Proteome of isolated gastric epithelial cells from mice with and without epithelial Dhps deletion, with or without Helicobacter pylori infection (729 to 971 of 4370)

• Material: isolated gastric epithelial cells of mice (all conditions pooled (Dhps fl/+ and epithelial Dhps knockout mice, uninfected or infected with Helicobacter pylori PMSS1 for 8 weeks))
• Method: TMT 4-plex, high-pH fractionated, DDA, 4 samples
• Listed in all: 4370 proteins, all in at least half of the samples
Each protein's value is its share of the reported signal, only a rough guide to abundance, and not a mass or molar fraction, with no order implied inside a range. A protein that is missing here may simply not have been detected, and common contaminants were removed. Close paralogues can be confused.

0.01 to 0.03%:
Abcb8 (Mitochondrial potassium channel ATP-binding subunit); Abhd14b (Putative protein-lysine deacylase ABHD14B); Acacb (Acetyl-CoA carboxylase 2); Acad11 (Acyl-CoA dehydrogenase family member 11); Acin1 (Apoptotic chromatin condensation inducer in the nucleus); Acsf3 (Malonate--CoA ligase ACSF3, mitochondrial); Actr1a (Alpha-centractin); Adh1 (Alcohol dehydrogenase 1); Agk (Acylglycerol kinase, mitochondrial); Agpat4 (1-acyl-sn-glycerol-3-phosphate acyltransferase delta); Agps (Alkyldihydroxyacetonephosphate synthase, peroxisomal); Ahsa1 (Activator of 90 kDa heat shock protein ATPase homolog 1); Ak1 (Adenylate kinase isoenzyme 1).
Akr7a2 (Aflatoxin B1 aldehyde reductase member 2); Alcam (CD166 antigen); Aldh18a1 (Delta-1-pyrroline-5-carboxylate synthase); Aldh9a1 (4-trimethylaminobutyraldehyde dehydrogenase); Ap1m2 (AP-1 complex subunit mu-2); Ap2b1 (AP-2 complex subunit beta); Ap3d1 (AP-3 complex subunit delta-1); Appl2 (DCC-interacting protein 13-beta); Arf6 (ADP-ribosylation factor 6); Arfgap3 (ADP-ribosylation factor GTPase-activating protein 3); Arfgef1 (Brefeldin A-inhibited guanine nucleotide-exchange protein 1); Arfip1 (Arfaptin-1); Arl6ip5 (PRA1 family protein 3).
Arl8b (ADP-ribosylation factor-like protein 8B); Arpc1a (Actin-related protein 2/3 complex subunit 1A); Arpc3 (Actin-related protein 2/3 complex subunit 3); Arpc5 (Actin-related protein 2/3 complex subunit 5); Asah1 (Acid ceramidase); Atl3 (Atlastin-3); Atp6v0c (V-type proton ATPase 16 kDa proteolipid subunit c); Atp6v1a (V-type proton ATPase catalytic subunit A); Avil (Advillin); C1galt1c1 (C1GALT1-specific chaperone 1); Cacybp (Calcyclin-binding protein); Cad (Multifunctional protein CAD); Capn1 (Calpain-1 catalytic subunit).
Capn2 (Calpain-2 catalytic subunit); Capza2 (F-actin-capping protein subunit alpha-2); Cblif (Cobalamin binding intrinsic factor); Cbr4 (3-oxoacyl-[acyl-carrier-protein] reductase); Cdc37 (Hsp90 co-chaperone Cdc37); Cenpv (Centromere protein V); Cfl1 (Cofilin-1); Cisd2 (CDGSH iron-sulfur domain-containing protein 2); Clpx (ATP-dependent clpX-like chaperone, mitochondrial); Cluh (Clustered mitochondria protein homolog); Cmas (N-acylneuraminate cytidylyltransferase); Cnn3 (Calponin-3); Coq9 (Ubiquinone biosynthesis protein COQ9, mitochondrial).
Cox15 (Heme A synthase COX15); Cox6a1 (Cytochrome c oxidase subunit 6A1, mitochondrial); Crat (Carnitine O-acetyltransferase); Csnk1a1 (Casein kinase I isoform alpha); Csrp1 (Cysteine and glycine-rich protein 1); Ctbp2 (C-terminal-binding protein 2); Cul1 (Cullin-1); Cyb5b (Cytochrome b5 type B); Cyp2c70 (Cytochrome P450 2C70); Cyp51a1 (Lanosterol 14-alpha demethylase); Dbn1 (Drebrin); Dctn1 (Dynactin subunit 1); Ddx17 (Probable ATP-dependent RNA helicase DDX17).
Ddx6 (Probable ATP-dependent RNA helicase DDX6); Dhrs1 (Dehydrogenase/reductase SDR family member 1); Dhrs4 (Dehydrogenase/reductase SDR family member 4); Dhx15 (ATP-dependent RNA helicase DHX15); Diaph1 (Protein diaphanous homolog 1); Dnaja2 (DnaJ homolog subfamily A member 2); Dnaja3 (DnaJ homolog subfamily A member 3, mitochondrial); Dnm1l (Dynamin-1-like protein); Dync1li1 (Cytoplasmic dynein 1 light intermediate chain 1); Ech1 (Delta(3,5)-Delta(2,4)-dienoyl-CoA isomerase, mitochondrial); Eef1b (Elongation factor 1-beta); Efhd2 (EF-hand domain-containing protein D2); Ehd4 (EH domain-containing protein 4).
Eif2s1 (Eukaryotic translation initiation factor 2 subunit 1); Eif2s2 (Eukaryotic translation initiation factor 2 subunit 2); Eif2s3x (Eukaryotic translation initiation factor 2 subunit 3, X-linked); Eif3h (Eukaryotic translation initiation factor 3 subunit H); Eif4a3 (Eukaryotic initiation factor 4A-III); Eif5 (Eukaryotic translation initiation factor 5); Eif5b (Eukaryotic translation initiation factor 5B); Emc1 (ER membrane protein complex subunit 1); Ephx2 (Bifunctional epoxide hydrolase 2); Eps8l2 (Epidermal growth factor receptor kinase substrate 8-like protein 2); Ergic1 (Endoplasmic reticulum-Golgi intermediate compartment protein 1); Etf1 (Eukaryotic peptide chain release factor subunit 1); Ethe1 (Persulfide dioxygenase ETHE1, mitochondrial).
Fabp5 (Fatty acid-binding protein 5); FAM120A (Constitutive coactivator of PPAR-gamma-like protein 1); Fam162a (Protein FAM162A); Fam3b (Protein FAM3B); Fam3c (Protein FAM3C); Far1 (Fatty acyl-CoA reductase 1); Farsb (Phenylalanine--tRNA ligase beta subunit); Fech (Ferrochelatase, mitochondrial); Fkbp8 (Peptidyl-prolyl cis-trans isomerase FKBP8); Galnt2 (Polypeptide N-acetylgalactosaminyltransferase 2); Gart (Trifunctional purine biosynthetic protein adenosine-3); Ghitm (Growth hormone-inducible transmembrane protein); Glod4 (Glyoxalase domain-containing protein 4).
Gna11 (Guanine nucleotide-binding protein subunit alpha-11); Golga4 (Golgin subfamily A member 4); Golga5 (Golgin subfamily A member 5); Got1 (Aspartate aminotransferase, cytoplasmic); Gpd1 (Glycerol-3-phosphate dehydrogenase [NAD(+)], cytoplasmic); Grpel1 (GrpE protein homolog 1, mitochondrial); Gstt3 (Glutathione S-transferase theta-3); H2-K1 (H-2 class I histocompatibility antigen, K-B alpha chain); Hm13 (Signal peptide peptidase); Hmox2 (Heme oxygenase 2); Hnrnpd (Heterogeneous nuclear ribonucleoprotein D0); Hnrnpf (Heterogeneous nuclear ribonucleoprotein F); Hsdl2 (Hydroxysteroid dehydrogenase-like protein 2).
Hspa1b (Heat shock 70 kDa protein 1B); Idh1 (Isocitrate dehydrogenase [NADP] cytoplasmic); Ilk (Scaffold protein ILK); Impa1 (Inositol monophosphatase 1); Itgb1 (Integrin beta-1); Itpr2 (Inositol 1,4,5-trisphosphate-gated calcium channel ITPR2); Kars1 (Lysine--tRNA ligase); Kcnq1 (Potassium voltage-gated channel subfamily KQT member 1); Ktn1 (Kinectin); L2hgdh (L-2-hydroxyglutarate dehydrogenase, mitochondrial); Lgals3 (Galectin-3); Llgl2 (LLGL scribble cell polarity complex component 2); Magt1 (Dolichyl-diphosphooligosaccharide--protein glycosyltransferase subunit MAGT1).
Map2k1 (Dual specificity mitogen-activated protein kinase kinase 1); Mapk3 (Mitogen-activated protein kinase 3); Mia2 (Melanoma inhibitory activity protein 2); Mlycd (Malonyl-CoA decarboxylase, mitochondrial); Mmaa (Methylmalonic aciduria type A homolog, mitochondrial); Mta2 (Metastasis-associated protein MTA2); Mtch1 (Mitochondrial carrier homolog 1); Mtco1 (Cytochrome c oxidase subunit 1); Mtx1 (Metaxin-1); Myo1e (Unconventional myosin-Ie); Myo5b (Unconventional myosin-Vb); Nars1 (Asparagine--tRNA ligase, cytoplasmic); Naxd (ATP-dependent (S)-NAD(P)H-hydrate dehydratase).
Nceh1 (Neutral cholesterol ester hydrolase 1); Ndufa11 (NADH dehydrogenase [ubiquinone] 1 alpha subcomplex subunit 11); Nfs1 (Cysteine desulfurase); Nherf1 (Na(+)/H(+) exchange regulatory cofactor NHE-RF1); Niban1 (Protein Niban 1); Nnt (NAD(P) transhydrogenase, mitochondrial); Nucb1 (Nucleobindin-1); Nup155 (Nuclear pore complex protein Nup155); Nup93 (Nuclear pore complex protein Nup93); Osbp (Oxysterol-binding protein 1); Pa2g4 (Proliferation-associated protein 2G4); Pak2 (Serine/threonine-protein kinase PAK 2); Pfkp (ATP-dependent 6-phosphofructokinase, platelet type).
Pigt (GPI-anchor transamidase component PIGT); Pitrm1 (Presequence protease, mitochondrial); Pkp2 (Plakophilin-2); Plaa (Phospholipase A-2-activating protein); Plin3 (Perilipin-3); Plpbp (Pyridoxal phosphate homeostasis protein); Pon3 (Serum paraoxonase/lactonase 3); Prkar2a (cAMP-dependent protein kinase type II-alpha regulatory subunit); Prkcsh (Glucosidase 2 subunit beta); Prps2 (Ribose-phosphate pyrophosphokinase 2); Psmc4 (26S proteasome regulatory subunit 6B); Psmd11 (26S proteasome non-ATPase regulatory subunit 11); Psme2 (Proteasome activator complex subunit 2).
Ptcd3 (Small ribosomal subunit protein mS39); Ptgr3 (Prostaglandin reductase-3); Pura (Transcriptional activator protein Pur-alpha); Pygb (Glycogen phosphorylase, brain form); Qars1 (Glutamine--tRNA ligase); Rab27a (Ras-related protein Rab-27A); Rab35 (Ras-related protein Rab-35); Rab6a (Ras-related protein Rab-6A); Ralb (Ras-related protein Ral-B); Rbbp7 (Histone-binding protein RBBP7); Rbm47 (RNA-binding protein 47); Rdh13 (Retinol dehydrogenase 13); Rer1 (Protein RER1).
Rnh1 (Ribonuclease inhibitor); Rpl27 (Large ribosomal subunit protein eL27); Rpl31 (Large ribosomal subunit protein eL31); Rpl35 (Large ribosomal subunit protein uL29); Rpl36 (Large ribosomal subunit protein eL36); Rpl37 (Large ribosomal subunit protein eL37); Rpl37a (Large ribosomal subunit protein eL43); Rps14 (Small ribosomal subunit protein uS11); Rps26 (Small ribosomal subunit protein eS26); Rps27 (Small ribosomal subunit protein eS27); Rtcb (RNA-splicing ligase RtcB homolog); Rtn3 (Reticulon-3); Samhd1 (Deoxynucleoside triphosphate triphosphohydrolase SAMHD1).
Sar1b (Small COPII coat GTPase SAR1B); Scfd1 (Sec1 family domain-containing protein 1); Sdhd (Succinate dehydrogenase [ubiquinone] cytochrome b small subunit, mitochondrial); Sec23b (Protein transport protein Sec23B); Sec62 (Translocation protein SEC62); Septin2 (Septin-2); Serpinb1a (Leukocyte elastase inhibitor A); Serpinb6 (Serpin B6); Serpinh1 (Serpin H1); Sf3b3 (Splicing factor 3B subunit 3); Slc26a9 (Solute carrier family 26 member 9); Smc3 (Structural maintenance of chromosomes protein 3); Snx3 (Sorting nexin-3).
Spcs3 (Signal peptidase complex subunit 3); Spr (Sepiapterin reductase); Sptlc1 (Serine palmitoyltransferase 1); Srp54 (Signal recognition particle subunit SRP54); Srp68 (Signal recognition particle subunit SRP68); Ssb (Lupus La protein homolog); Ssr4 (Translocon-associated protein subunit delta); Stt3b (Dolichyl-diphosphooligosaccharide--protein glycosyltransferase subunit STT3B); Stxbp2 (Syntaxin-binding protein 2); Supt16h (FACT complex subunit SPT16); Sytl4 (Synaptotagmin-like protein 4); Tes (Testin); Tfrc (Transferrin receptor protein 1).
Thrap3 (Thyroid hormone receptor-associated protein 3); Tjp1 (Tight junction protein 1); Tln2 (Talin-2); Tm9sf4 (Transmembrane 9 superfamily member 4); Tmed2 (Transmembrane emp24 domain-containing protein 2); Tmed9 (Transmembrane emp24 domain-containing protein 9); Tmem33 (Transmembrane protein 33); Tpm3 (Tropomyosin alpha-3 chain); Tubb5 (Tubulin beta-5 chain); Twf1 (Twinfilin-1); Txn (Thioredoxin); Txndc5 (Thioredoxin domain-containing protein 5); Uap1 (UDP-N-acetylhexosamine pyrophosphorylase).
Ubr4 (E3 ubiquitin-protein ligase UBR4); Ubtf (Nucleolar transcription factor 1); Ufl1 (E3 UFM1-protein ligase 1); Usp14 (Ubiquitin carboxyl-terminal hydrolase 14); Vat1 (Synaptic vesicle membrane protein VAT-1 homolog); Vim (Vimentin); Vps35 (Vacuolar protein sorting-associated protein 35); Ywhaq (14-3-3 protein theta); Zmpste24 (CAAX prenyl protease 1 homolog).